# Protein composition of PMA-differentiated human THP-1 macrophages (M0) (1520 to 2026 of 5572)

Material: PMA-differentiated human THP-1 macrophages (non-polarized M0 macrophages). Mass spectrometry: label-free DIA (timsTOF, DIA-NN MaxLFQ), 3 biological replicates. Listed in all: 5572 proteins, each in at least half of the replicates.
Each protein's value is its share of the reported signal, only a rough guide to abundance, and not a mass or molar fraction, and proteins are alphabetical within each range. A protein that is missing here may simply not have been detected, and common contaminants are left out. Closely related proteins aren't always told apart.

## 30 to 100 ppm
- AAAS (Aladin)
- AARS2 (Alanine--tRNA ligase, mitochondrial)
- ABCC1 (Multidrug resistance-associated protein 1)
- ABHD10 (Palmitoyl-protein thioesterase ABHD10, mitochondrial)
- ACADSB (Short/branched chain specific acyl-CoA dehydrogenase, mitochondrial)
- ACO1 (Cytoplasmic aconitate hydratase)
- ACOT13 (Acyl-coenzyme A thioesterase 13)
- ACOT9 (Acyl-coenzyme A thioesterase 9, mitochondrial)
- ACTBL2 (Beta-actin-like protein 2)
- ADGRE5 (Adhesion G protein-coupled receptor E5)
- ADRM1 (Proteasomal ubiquitin receptor ADRM1)
- AGA (N(4)-(beta-N-acetylglucosaminyl)-L-asparaginase)
- AGPAT1 (1-acyl-sn-glycerol-3-phosphate acyltransferase alpha)
- AGPAT4 (1-acyl-sn-glycerol-3-phosphate acyltransferase delta)
- AHCYL1 (S-adenosylhomocysteine hydrolase-like protein 1)
- AHSA1 (Activator of 90 kDa heat shock protein ATPase homolog 1)
- AIF1 (Allograft inflammatory factor 1)
- ALG5 (Dolichyl-phosphate beta-glucosyltransferase)
- AMPD2 (AMP deaminase 2)
- AP2A2 (AP-2 complex subunit alpha-2)
- AP3D1 (AP-3 complex subunit delta-1)
- AP3M1 (AP-3 complex subunit mu-1)
- APBB1IP (Amyloid beta A4 precursor protein-binding family B member 1-interacting protein)
- APIP (Methylthioribulose-1-phosphate dehydratase)
- APOO (MICOS complex subunit MIC26)
- APOOL (MICOS complex subunit MIC27)
- AQR (RNA helicase aquarius)
- ARAF (Serine/threonine-protein kinase A-Raf)
- ARF6 (ADP-ribosylation factor 6)
- ARHGAP18 (Rho GTPase-activating protein 18)
- ARID3A (AT-rich interactive domain-containing protein 3A)
- ARL2 (ADP-ribosylation factor-like protein 2)
- ARL6IP1 (ADP-ribosylation factor-like protein 6-interacting protein 1)
- ARL8A (ADP-ribosylation factor-like protein 8A)
- ARMC1 (Armadillo repeat-containing protein 1)
- ARPC5L (Actin-related protein 2/3 complex subunit 5-like protein)
- ARRB1 (Beta-arrestin-1)
- ARRB2 (Beta-arrestin-2)
- ARSB (Arylsulfatase B)
- ASL (Argininosuccinate lyase)
- ATP1B1 (Sodium/potassium-transporting ATPase subunit beta-1)
- ATP1B3 (Sodium/potassium-transporting ATPase subunit beta-3)
- ATP2B1 (Plasma membrane calcium-transporting ATPase 1)
- ATP6V1F (V-type proton ATPase subunit F)
- BAG2 (BAG family molecular chaperone regulator 2)
- BAG6 (Large proline-rich protein BAG6)
- BAX (Apoptosis regulator BAX)
- BAZ1B (Tyrosine-protein kinase BAZ1B)
- BDH1 (D-beta-hydroxybutyrate dehydrogenase, mitochondrial)
- BIN2 (Bridging integrator 2)
- BLVRB (Flavin reductase (NADPH))
- CAMK2D (Calcium/calmodulin-dependent protein kinase type II subunit delta)
- CAPN2 (Calpain-2 catalytic subunit)
- CARM1 (Histone-arginine methyltransferase CARM1)
- CARS1 (Cysteine--tRNA ligase, cytoplasmic)
- CASP3 (Caspase-3)
- CCAR2 (Cell cycle and apoptosis regulator protein 2)
- CCDC127 (Coiled-coil domain-containing protein 127)
- CD276 (CD276 antigen)
- CD36 (Platelet glycoprotein 4)
- CD84 (SLAM family member 5)
- CDIPT (CDP-diacylglycerol--inositol 3-phosphatidyltransferase)
- CDK11B (Cyclin-dependent kinase 11B)
- CDK9 (Cyclin-dependent kinase 9)
- CHD4 (Chromodomain-helicase-DNA-binding protein 4)
- CHERP (Calcium homeostasis endoplasmic reticulum protein)
- CHMP1A (Charged multivesicular body protein 1a)
- CHMP2A (Charged multivesicular body protein 2a)
- CHP1 (Calcineurin B homologous protein 1)
- CHURC1 (Protein Churchill)
- CIAO1 (Probable cytosolic iron-sulfur protein assembly protein CIAO1)
- CISD2 (CDGSH iron-sulfur domain-containing protein 2)
- CLINT1 (Clathrin interactor 1)
- CLN5 (Bis(monoacylglycero)phosphate synthase CLN5)
- CLTB (Clathrin light chain B)
- CNN2 (Calponin-2)
- COA6 (Cytochrome c oxidase assembly factor 6 homolog)
- COIL (Coilin)
- COPS2 (COP9 signalosome complex subunit 2)
- COPS4 (COP9 signalosome complex subunit 4)
- COPS6 (COP9 signalosome complex subunit 6)
- COX14 (Cytochrome c oxidase assembly protein COX14)
- CPD (Carboxypeptidase D)
- CPNE3 (Copine-3)
- CPOX (Oxygen-dependent coproporphyrinogen-III oxidase, mitochondrial)
- CPPED1 (Serine/threonine-protein phosphatase CPPED1)
- CPSF2 (Cleavage and polyadenylation specificity factor subunit 2)
- CPSF3 (Cleavage and polyadenylation specificity factor subunit 3)
- CPT1A (Carnitine O-palmitoyltransferase 1, liver isoform)
- CREG1 (Protein CREG1)
- CRKL (Crk-like protein)
- CSNK1A1 (Casein kinase I isoform alpha)
- CSNK2A1 (Casein kinase II subunit alpha)
- CSTF1 (Cleavage stimulation factor subunit 1)
- CTBP1 (C-terminal-binding protein 1)
- CTNNBL1 (Beta-catenin-like protein 1)
- CUL2 (Cullin-2)
- CUL5 (Cullin-5)
- CYBC1 (Cytochrome b-245 chaperone 1)
- CYP20A1 (Cytochrome P450 20A1)
- CYP27A1 (Sterol 26-hydroxylase, mitochondrial)
- CYTH4 (Cytohesin-4)
- CZIB (CXXC motif containing zinc binding protein)
- DAGLB (Diacylglycerol lipase-beta)
- DAP3 (Small ribosomal subunit protein mS29)
- DARS2 (Aspartate--tRNA ligase, mitochondrial)
- DBN1 (Drebrin)
- DCAF8 (DDB1- and CUL4-associated factor 8)
- DCTN1 (Dynactin subunit 1)
- DCTN3 (Dynactin subunit 3)
- DDX19A (ATP-dependent RNA helicase DDX19A)
- DDX27 (Probable ATP-dependent RNA helicase DDX27)
- DDX39A (ATP-dependent RNA helicase DDX39A)
- DGLUCY (D-glutamate cyclase, mitochondrial)
- DIP2B (Disco-interacting protein 2 homolog B)
- DNAJA1 (DnaJ homolog subfamily A member 1)
- DNAJA3 (DnaJ homolog subfamily A member 3, mitochondrial)
- DNAJB4 (DnaJ homolog subfamily B member 4)
- DNAJC10 (DnaJ homolog subfamily C member 10)
- DOCK2 (Dedicator of cytokinesis protein 2)
- DPP9 (Dipeptidyl peptidase 9)
- DR1 (Protein Dr1)
- DRG1 (Developmentally-regulated GTP-binding protein 1)
- DTYMK (Thymidylate kinase)
- DYNC1I2 (Cytoplasmic dynein 1 intermediate chain 2)
- DYNC1LI1 (Cytoplasmic dynein 1 light intermediate chain 1)
- EARS2 (Nondiscriminating glutamyl-tRNA synthetase EARS2, mitochondrial)
- EBNA1BP2 (Probable rRNA-processing protein EBP2)
- ECPAS (Proteasome adapter and scaffold protein ECM29)
- EHHADH (Peroxisomal bifunctional enzyme)
- EIF2B2 (Translation initiation factor eIF2B subunit beta)
- EIF5B (Eukaryotic translation initiation factor 5B)
- ELMO2 (Engulfment and cell motility protein 2)
- ELMOD2 (ELMO domain-containing protein 2)
- ELOVL1 (Very long chain fatty acid elongase 1)
- EMC2 (ER membrane protein complex subunit 2)
- EMC8 (ER membrane protein complex subunit 8)
- EML2 (Echinoderm microtubule-associated protein-like 2)
- ENAH (Protein enabled homolog)
- ENSA (Alpha-endosulfine)
- EPB41L2 (Band 4.1-like protein 2)
- ERG28 (Ergosterol biosynthetic protein 28 homolog)
- ERGIC1 (Endoplasmic reticulum-Golgi intermediate compartment protein 1)
- ERGIC2 (Endoplasmic reticulum-Golgi intermediate compartment protein 2)
- ERLIN1 (Erlin-1)
- FAM98B (Protein FAM98B)
- FBP1 (Fructose-1,6-bisphosphatase 1)
- FCGRT (IgG receptor FcRn large subunit p51)
- FIP1L1 (Pre-mRNA 3'-end-processing factor FIP1)
- FKBP8 (Peptidyl-prolyl cis-trans isomerase FKBP8)
- FKBP9 (Peptidyl-prolyl cis-trans isomerase FKBP9)
- FLAD1 (FAD synthase)
- FLII (Protein flightless-1 homolog)
- FTSJ3 (pre-rRNA 2'-O-ribose RNA methyltransferase FTSJ3)
- G3BP2 (Ras GTPase-activating protein-binding protein 2)
- GALNT1 (Polypeptide N-acetylgalactosaminyltransferase 1)
- GCLC (Glutamate--cysteine ligase catalytic subunit)
- GFUS (GDP-L-fucose synthase)
- GHITM (Growth hormone-inducible transmembrane protein)
- GIT2 (ARF GTPase-activating protein GIT2)
- GLG1 (Golgi apparatus protein 1)
- GLIPR2 (Golgi-associated plant pathogenesis-related protein 1)
- GLYR1 (Cytokine-like nuclear factor N-PAC)
- GMIP (GEM-interacting protein)
- GNA13 (Guanine nucleotide-binding protein subunit alpha-13)
- GNAS (Guanine nucleotide-binding protein G(s) subunit alpha isoforms short)
- GOLPH3 (Golgi phosphoprotein 3)
- GORASP2 (Golgi reassembly-stacking protein 2)
- GPKOW (G-patch domain and KOW motifs-containing protein)
- GPS1 (COP9 signalosome complex subunit 1)
- GSTM3 (Glutathione S-transferase Mu 3)
- GTF2F2 (General transcription factor IIF subunit 2)
- GTF2I (General transcription factor II-I)
- H1-10 (Histone H1.10)
- HACD3 (Very-long-chain (3R)-3-hydroxyacyl-CoA dehydratase 3)
- HAT1 (Histone acetyltransferase type B catalytic subunit)
- HCFC1 (Host cell factor 1)
- HDGFL2 (Hepatoma-derived growth factor-related protein 2)
- HDHD5 (Haloacid dehalogenase-like hydrolase domain-containing 5)
- HDLBP (Vigilin)
- HEBP2 (Heme-binding protein 2)
- HINT3 (Adenosine 5'-monophosphoramidase HINT3)
- HMOX2 (Heme oxygenase 2)
- HPRT1 (Hypoxanthine-guanine phosphoribosyltransferase)
- HSDL2 (Hydroxysteroid dehydrogenase-like protein 2)
- HTATIP2 (Protein HTATIP2)
- HTATSF1 (17S U2 SnRNP complex component HTATSF1)
- HTRA2 (Serine protease HTRA2, mitochondrial)
- HUWE1 (E3 ubiquitin-protein ligase HUWE1)
- HVCN1 (Voltage-gated hydrogen channel 1)
- IBA57 (Iron-sulfur cluster assembly factor IBA57, mitochondrial)
- ICAM1 (Intercellular adhesion molecule 1)
- IDI1 (Isopentenyl-diphosphate Delta-isomerase 1)
- IGF2BP2 (Insulin-like growth factor 2 mRNA-binding protein 2)
- IK (Protein Red)
- IKBIP (Inhibitor of nuclear factor kappa-B kinase-interacting protein)
- ILVBL (2-hydroxyacyl-CoA lyase 2)
- INPP5D (Phosphatidylinositol 3,4,5-trisphosphate 5-phosphatase 1)
- IPO4 (Importin-4)
- IPO7 (Importin-7)
- ITGAV (Integrin alpha-V)
- JAGN1 (Protein jagunal homolog 1)
- JTB (Protein JTB)
- KDM1A (Lysine-specific histone demethylase 1A)
- KDSR (3-ketodihydrosphingosine reductase)
- KLC1 (Kinesin light chain 1)
- KTN1 (Kinectin)
- LACTB2 (Endoribonuclease LACTB2)
- LAIR1 (Leukocyte-associated immunoglobulin-like receptor 1)
- LARS2 (Leucine--tRNA ligase, mitochondrial)
- LMAN2L (VIP36-like protein)
- LNPEP (Leucyl-cystinyl aminopeptidase)
- LNPK (Endoplasmic reticulum junction formation protein lunapark)
- LRRFIP1 (Leucine-rich repeat flightless-interacting protein 1)
- LSM12 (Protein LSM12)
- MAML1 (Mastermind-like protein 1)
- MARS1 (Methionine--tRNA ligase, cytoplasmic)
- MCCC1 (Methylcrotonoyl-CoA carboxylase subunit alpha, mitochondrial)
- MCCC2 (Methylcrotonoyl-CoA carboxylase beta chain, mitochondrial)
- MCM3 (DNA replication licensing factor MCM3)
- MECP2 (Methyl-CpG-binding protein 2)
- MIA2 (Melanoma inhibitory activity protein 2)
- MICAL1 ([F-actin]-monooxygenase MICAL1)
- MIEN1 (Migration and invasion enhancer 1)
- MPDU1 (Mannose-P-dolichol utilization defect 1 protein)
- MRPL17 (Large ribosomal subunit protein bL17m)
- MRPL21 (Large ribosomal subunit protein bL21m)
- MRPL22 (Large ribosomal subunit protein uL22m)
- MRPL27 (Large ribosomal subunit protein bL27m)
- MRPL38 (Large ribosomal subunit protein mL38)
- MRPL45 (Large ribosomal subunit protein mL45)
- MRPL53 (Large ribosomal subunit protein mL53)
- MRPL58 (Large ribosomal subunit protein mL62)
- MRPS23 (Small ribosomal subunit protein mS23)
- MRPS24 (Small ribosomal subunit protein uS3m)
- MRPS26 (Small ribosomal subunit protein mS26)
- MRPS27 (Small ribosomal subunit protein mS27)
- MRPS31 (Small ribosomal subunit protein mS31)
- MRPS6 (Small ribosomal subunit protein bS6m)
- MRTO4 (mRNA turnover protein 4 homolog)
- MSRA (Mitochondrial peptide methionine sulfoxide reductase)
- MT-ATP8 (ATP synthase F(0) complex subunit 8)
- MTREX (Exosome RNA helicase MTR4)
- MTX2 (Metaxin-2)
- MVP (Major vault protein)
- MYCBP2 (E3 ubiquitin-protein ligase MYCBP2)
- MYG1 (MYG1 exonuclease)
- MYO1G (Unconventional myosin-Ig)
- MYOF (Myoferlin)
- NAA50 (N-alpha-acetyltransferase 50)
- NAE1 (NEDD8-activating enzyme E1 regulatory subunit)
- NAGA (Alpha-N-acetylgalactosaminidase)
- NAGK (N-acetyl-D-glucosamine kinase)
- NAPG (Gamma-soluble NSF attachment protein)
- NAPRT (Nicotinate phosphoribosyltransferase)
- NCBP2 (Nuclear cap-binding protein subunit 2)
- NCOA5 (Nuclear receptor coactivator 5)
- NDRG2 (Protein NDRG2)
- NDUFA11 (NADH dehydrogenase [ubiquinone] 1 alpha subcomplex subunit 11)
- NDUFA12 (NADH dehydrogenase [ubiquinone] 1 alpha subcomplex subunit 12)
- NDUFA5 (NADH dehydrogenase [ubiquinone] 1 alpha subcomplex subunit 5)
- NDUFA7 (NADH dehydrogenase [ubiquinone] 1 alpha subcomplex subunit 7)
- NDUFAF3 (NADH dehydrogenase [ubiquinone] 1 alpha subcomplex assembly factor 3)
- NDUFB5 (NADH dehydrogenase [ubiquinone] 1 beta subcomplex subunit 5, mitochondrial)
- NDUFB7 (NADH dehydrogenase [ubiquinone] 1 beta subcomplex subunit 7)
- NDUFB9 (NADH dehydrogenase [ubiquinone] 1 beta subcomplex subunit 9)
- NENF (Neudesin)
- NHLRC3 (NHL repeat-containing protein 3)
- NIPSNAP1 (Protein NipSnap homolog 1)
- NISCH (Nischarin)
- NOP10 (H/ACA ribonucleoprotein complex subunit 3)
- NPLOC4 (Nuclear protein localization protein 4 homolog)
- NRDC (Nardilysin)
- NSFL1C (NSFL1 cofactor p47)
- NUCB2 (Nucleobindin-2)
- NUDC (Nuclear migration protein nudC)
- NUDT19 (Acyl-coenzyme A diphosphatase NUDT19)
- NUP160 (Nuclear pore complex protein Nup160)
- NUP214 (Nuclear pore complex protein Nup214)
- NVL (Nuclear valosin-containing protein-like)
- OGA (Protein O-GlcNAcase)
- OGFR (Opioid growth factor receptor)
- OPA1 (Dynamin-like GTPase OPA1, mitochondrial)
- OS9 (Protein OS-9)
- OSBPL8 (Oxysterol-binding protein-related protein 8)
- OSGEP (tRNA N6-adenosine threonylcarbamoyltransferase)
- OSTM1 (Osteopetrosis-associated transmembrane protein 1)
- OXA1L (Mitochondrial inner membrane protein OXA1L)
- PADI2 (Protein-arginine deiminase type-2)
- PAFAH1B3 (Platelet-activating factor acetylhydrolase IB subunit alpha1)
- PAIP1 (Polyadenylate-binding protein-interacting protein 1)
- PAPSS1 (Bifunctional 3'-phosphoadenosine 5'-phosphosulfate synthase 1)
- PBDC1 (Protein PBDC1)
- PBXIP1 (Pre-B-cell leukemia transcription factor-interacting protein 1)
- PCNP (PEST proteolytic signal-containing nuclear protein)
- PCYOX1L (Prenylcysteine oxidase 1-like)
- PCYT1A (Choline-phosphate cytidylyltransferase A)
- PDAP1 (28 kDa heat- and acid-stable phosphoprotein)
- PDCD5 (Programmed cell death protein 5)
- PDE12 (2',5'-phosphodiesterase 12)
- PDLIM1 (PDZ and LIM domain protein 1)
- PDPR (Pyruvate dehydrogenase phosphatase regulatory subunit, mitochondrial)
- PEX19 (Peroxisomal biogenesis factor 19)
- PFDN4 (Prefoldin subunit 4)
- PFKP (ATP-dependent 6-phosphofructokinase, platelet type)
- PGGT1B (Geranylgeranyl transferase type-1 subunit beta)
- PICALM (Phosphatidylinositol-binding clathrin assembly protein)
- PIGT (GPI-anchor transamidase component PIGT)
- PIN1 (Peptidyl-prolyl cis-trans isomerase NIMA-interacting 1)
- PIP4K2C (Phosphatidylinositol 5-phosphate 4-kinase type-2 gamma)
- PITPNB (Phosphatidylinositol transfer protein beta isoform)
- PKN1 (Serine/threonine-protein kinase N1)
- PLA2G15 (Lysosomal phospholipase A and acyltransferase)
- PLP2 (Proteolipid protein 2)
- PLXNB2 (Plexin-B2)
- PMM2 (Phosphomannomutase 2)
- PNKD (Probable thioesterase PNKD)
- PNPLA6 (Patatin-like phospholipase domain-containing protein 6)
- POLDIP2 (Polymerase delta-interacting protein 2)
- POLR2E (DNA-directed RNA polymerases I, II, and III subunit RPABC1)
- POLR2L (DNA-directed RNA polymerases I, II, and III subunit RPABC5)
- PPIC (Peptidyl-prolyl cis-trans isomerase C)
- PPIE (Peptidyl-prolyl cis-trans isomerase E)
- PPIG (Peptidyl-prolyl cis-trans isomerase G)
- PPIL1 (Peptidyl-prolyl cis-trans isomerase-like 1)
- PPP1CB (Serine/threonine-protein phosphatase PP1-beta catalytic subunit)
- PPP1R18 (Phostensin)
- PPP2R2A (Serine/threonine-protein phosphatase 2A 55 kDa regulatory subunit B alpha isoform)
- PPP2R5D (Serine/threonine-protein phosphatase 2A 56 kDa regulatory subunit delta isoform)
- PPWD1 (Peptidylprolyl isomerase domain and WD repeat-containing protein 1)
- PQBP1 (Polyglutamine-binding protein 1)
- PREB (Guanine nucleotide-exchange factor SEC12)
- PRKAA1 (5'-AMP-activated protein kinase catalytic subunit alpha-1)
- PRP4K (Serine/threonine-protein kinase PRP4 homolog)
- PRPF31 (U4/U6 small nuclear ribonucleoprotein Prp31)
- PRPF38A (Pre-mRNA-splicing factor 38A)
- PRPF4 (U4/U6 small nuclear ribonucleoprotein Prp4)
- PRPSAP2 (Phosphoribosyl pyrophosphate synthase-associated protein 2)
- PRRC2C (Protein PRRC2C)
- PRXL2A (Peroxiredoxin-like 2A)
- PSMB10 (Proteasome subunit beta type-10)
- PSMB3 (Proteasome subunit beta type-3)
- PSMD5 (26S proteasome non-ATPase regulatory subunit 5)
- PSTPIP1 (Proline-serine-threonine phosphatase-interacting protein 1)
- PTCD3 (Small ribosomal subunit protein mS39)
- PTPN11 (Tyrosine-protein phosphatase non-receptor type 11)
- PTPN9 (Tyrosine-protein phosphatase non-receptor type 9)
- PTPRE (Receptor-type tyrosine-protein phosphatase epsilon)
- PTRHD1 (Putative peptidyl-tRNA hydrolase PTRHD1)
- PURA (Transcriptional activator protein Pur-alpha)
- PUS1 (Pseudouridylate synthase 1 homolog)
- PYM1 (Partner of Y14 and mago)
- RAB1B (Ras-related protein Rab-1B)
- RAB3GAP1 (Rab3 GTPase-activating protein catalytic subunit)
- RAB4A (Ras-related protein Rab-4A)
- RAB4B (Ras-related protein Rab-4B)
- RANBP2 (E3 SUMO-protein ligase RanBP2)
- RANBP3 (Ran-binding protein 3)
- RANBP6 (Ran-binding protein 6)
- RAVER1 (Ribonucleoprotein PTB-binding 1)
- RBM10 (RNA-binding protein 10)
- RBM12 (RNA-binding protein 12)
- RBM17 (Splicing factor 45)
- RBM4 (RNA-binding protein 4)
- RCN2 (Reticulocalbin-2)
- RDH11 (Retinol dehydrogenase 11)
- RER1 (Protein RER1)
- RFT1 (Man(5)GlcNAc(2)-PP-dolichol translocation protein RFT1)
- RHOT1 (Mitochondrial Rho GTPase 1)
- RMDN1 (Regulator of microtubule dynamics protein 1)
- RNMT (mRNA cap guanine-N(7) methyltransferase)
- ROCK1 (Rho-associated protein kinase 1)
- RP2 (Protein XRP2)
- RPA3 (Replication protein A 14 kDa subunit)
- RPP30 (Ribonuclease P protein subunit p30)
- RPRD1B (Regulation of nuclear pre-mRNA domain-containing protein 1B)
- RPS27L (Ribosomal protein eS27-like)
- RPS6KA1 (Ribosomal protein S6 kinase alpha-1)
- RRP1 (Ribosomal RNA processing protein 1 homolog A)
- RUFY1 (RUN and FYVE domain-containing protein 1)
- SAFB2 (Scaffold attachment factor B2)
- SBDS (Ribosome maturation protein SBDS)
- SCARB1 (Scavenger receptor class B member 1)
- SDCBP (Syntenin-1)
- SEC14L2 (SEC14-like protein 2)
- SEC16A (Protein transport protein Sec16A)
- SEC24A (Protein transport protein Sec24A)
- SEL1L (Protein sel-1 homolog 1)
- SEPHS1 (Selenide, water dikinase 1)
- SF1 (Splicing factor 1)
- SF3A2 (Splicing factor 3A subunit 2)
- SH3GL1 (Endophilin-A2)
- SH3KBP1 (SH3 domain-containing kinase-binding protein 1)
- SIPA1 (Signal-induced proliferation-associated protein 1)
- SLC16A1 (Monocarboxylate transporter 1)
- SLC1A5 (Neutral amino acid transporter B(0))
- SLC25A10 (Mitochondrial dicarboxylate carrier)
- SLC25A22 (Mitochondrial glutamate carrier 1)
- SLC27A3 (Long-chain fatty acid transport protein 3)
- SLC27A4 (Long-chain fatty acid transport protein 4)
- SLC29A3 (Equilibrative nucleoside transporter 3)
- SLC2A1 (Solute carrier family 2, facilitated glucose transporter member 1)
- SLC30A1 (Proton-coupled zinc antiporter SLC30A1)
- SLC67A1 (Solute carrier family 67 member A1)
- SMARCA5 (SWI/SNF-related matrix-associated actin-dependent regulator of chromatin subfamily A member 5)
- SMARCD2 (SWI/SNF-related matrix-associated actin-dependent regulator of chromatin subfamily D member 2)
- SMIM20 (Small integral membrane protein 20)
- SMNDC1 (Survival of motor neuron-related-splicing factor 30)
- SMU1 (WD40 repeat-containing protein SMU1)
- SNRNP40 (U5 small nuclear ribonucleoprotein 40 kDa protein)
- SNRPC (U1 small nuclear ribonucleoprotein C)
- SNW1 (SNW domain-containing protein 1)
- SNX12 (Sorting nexin-12)
- SON (Protein SON)
- SORD (Sorbitol dehydrogenase)
- SPG21 (Maspardin)
- SPNS1 (Protein spinster homolog 1)
- SPRYD4 (SPRY domain-containing protein 4)
- SPRYD7 (SPRY domain-containing protein 7)
- SRP54 (Signal recognition particle subunit SRP54)
- SRSF10 (Serine/arginine-rich splicing factor 10)
- SRSF4 (Serine/arginine-rich splicing factor 4)
- SSU72 (RNA polymerase II subunit A C-terminal domain phosphatase SSU72)
- STARD3NL (STARD3 N-terminal-like protein)
- STAT1 (Signal transducer and activator of transcription 1-alpha/beta)
- STK10 (Serine/threonine-protein kinase 10)
- STRBP (Spermatid perinuclear RNA-binding protein)
- STX4 (Syntaxin-4)
- STXBP3 (Syntaxin-binding protein 3)
- SUCLG2 (Succinate--CoA ligase [GDP-forming] subunit beta, mitochondrial)
- SUGT1 (Protein SGT1 homolog)
- SUPT4H1 (Transcription elongation factor SPT4)
- SUPT5H (Transcription elongation factor SPT5)
- SYVN1 (E3 ubiquitin-protein ligase synoviolin)
- TACO1 (Translational activator of cytochrome c oxidase 1)
- TAF15 (TATA-binding protein-associated factor 2N)
- TARS2 (Threonine--tRNA ligase, mitochondrial)
- TBL1XR1 (F-box-like/WD repeat-containing protein TBL1XR1)
- TBL2 (Transducin beta-like protein 2)
- TCEA1 (Transcription elongation factor A protein 1)
- THOC2 (THO complex subunit 2)
- THUMPD1 (THUMP domain-containing protein 1)
- TIMM10 (Mitochondrial import inner membrane translocase subunit Tim10)
- TIMM23 (Mitochondrial import inner membrane translocase subunit Tim23)
- TIMP1 (Metalloproteinase inhibitor 1)
- TMBIM1 (Protein lifeguard 3)
- TMED3 (Transmembrane emp24 domain-containing protein 3)
- TMEM106B (Transmembrane protein 106B)
- TMEM126A (Transmembrane protein 126A)
- TMEM205 (Transmembrane protein 205)
- TMEM63A (Mechanosensitive cation channel TMEM63A)
- TMPPE (Transmembrane protein with metallophosphoesterase domain)
- TOLLIP (Toll-interacting protein)
- TOMM22 (Mitochondrial import receptor subunit TOM22 homolog)
- TPR (Nucleoprotein TPR)
- TRAPPC4 (Trafficking protein particle complex subunit 4)
- TRAPPC8 (Trafficking protein particle complex subunit 8)
- TRIM25 (E3 ubiquitin/ISG15 ligase TRIM25)
- TRIR (Telomerase RNA component interacting RNase)
- TRMT10C (tRNA methyltransferase 10 homolog C)
- TRMT112 (Multifunctional methyltransferase subunit TRM112-like protein)
- TSC22D4 (TSC22 domain family protein 4)
- TSFM (Elongation factor Ts, mitochondrial)
- TSG101 (Tumor susceptibility gene 101 protein)
- TTC1 (Tetratricopeptide repeat protein 1)
- TTN (Titin)
- TWF1 (Twinfilin-1)
- TXN2 (Thioredoxin, mitochondrial)
- TXNRD2 (Thioredoxin reductase 2, mitochondrial)
- TYROBP (TYRO protein tyrosine kinase-binding protein)
- UBAC2 (Ubiquitin-associated domain-containing protein 2)
- UBE2K (Ubiquitin-conjugating enzyme E2 K)
- UBL5 (Ubiquitin-like protein 5)
- UBLCP1 (Ubiquitin-like domain-containing CTD phosphatase 1)
- UBQLN4 (Ubiquilin-4)
- UBTF (Nucleolar transcription factor 1)
- UBXN4 (UBX domain-containing protein 4)
- UCHL3 (Ubiquitin carboxyl-terminal hydrolase isozyme L3)
- UNC45A (Protein unc-45 homolog A)
- UROD (Uroporphyrinogen decarboxylase)
- USP15 (Ubiquitin carboxyl-terminal hydrolase 15)
- USP7 (Ubiquitin carboxyl-terminal hydrolase 7)
- USP8 (Ubiquitin carboxyl-terminal hydrolase 8)
- UTP18 (U3 small nucleolar RNA-associated protein 18 homolog)
- VAC14 (Protein VAC14 homolog)
- VAPB (Vesicle-associated membrane protein-associated protein B/C)
- VAV1 (Proto-oncogene vav)
- VMP1 (Vacuole membrane protein 1)
- VPS11 (Vacuolar protein sorting-associated protein 11 homolog)
- VPS13C (Intermembrane lipid transfer protein VPS13C)
- VPS18 (Vacuolar protein sorting-associated protein 18 homolog)
- VPS36 (Vacuolar protein-sorting-associated protein 36)
- VPS39 (Vam6/Vps39-like protein)
- VPS45 (Vacuolar protein sorting-associated protein 45)
- WBP11 (WW domain-binding protein 11)
- WBP2 (WW domain-binding protein 2)
- WDFY4 (WD repeat- and FYVE domain-containing protein 4)
- WDR12 (Ribosome biogenesis protein WDR12)
- WDR5 (WD repeat-containing protein 5)
- WDR82 (WD repeat-containing protein 82)
- WIPF1 (WAS/WASL-interacting protein family member 1)
- XPO7 (Exportin-7)
- XPOT (Exportin-T)
- YIPF4 (Protein YIPF4)
- ZC3H14 (Zinc finger CCCH domain-containing protein 14)
- ZFPL1 (Zinc finger protein-like 1)
- ZRANB2 (Zinc finger Ran-binding domain-containing protein 2)